LOC100780934, red chlorophyll catabolite reductase, Glycine max

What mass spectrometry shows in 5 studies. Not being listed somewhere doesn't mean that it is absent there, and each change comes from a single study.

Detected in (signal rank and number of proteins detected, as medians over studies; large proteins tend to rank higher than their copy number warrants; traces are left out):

leaf	rank 700 of 1900 (3 studies, 540 to 970)
alternative protein food	rank 2000 of 4300 (1 study)
root	rank 2900 of 5500 (1 study)

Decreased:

roots including hypocotyl of 4-day-old soybean seedlings, cultivar Enrei | flooding (2 days) vs non-flooded, in wild type | 2.1× (n=3)